**Leucine rich repeats and calponin homology domain containing 2 (Lrch2) in Rattus norvegicus**

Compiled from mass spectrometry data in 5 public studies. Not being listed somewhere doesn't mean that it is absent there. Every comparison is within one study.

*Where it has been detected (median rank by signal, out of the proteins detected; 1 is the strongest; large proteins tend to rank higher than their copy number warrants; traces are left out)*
neurointermediate lobe of pituitary [rank 3100 of 7400 (2 studies, 2900 to 3400)]
frontal cortex [rank 3600 of 6700 (1 study)]
cortical neurons [rank 3200 of 4700 (1 study)]
INS-1E cells [rank 5800 of 10000 (1 study)]

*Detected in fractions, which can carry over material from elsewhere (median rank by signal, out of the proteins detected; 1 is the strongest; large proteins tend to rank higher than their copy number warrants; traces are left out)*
INS-1E cells, nucleus [rank 2700 of 9300 (1 study)]

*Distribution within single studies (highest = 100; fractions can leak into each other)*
fractions of INS-1E cells: nucleus 100, membranes 28, whole 24, cytoplasm 19

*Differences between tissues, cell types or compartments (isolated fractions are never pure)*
cytoplasm vs total lysate [Rattus norvegicus INS-1E cells]: 1.5x lower (n=3)
nucleus vs total lysate [Rattus norvegicus INS-1E cells]: 4x higher (n=3)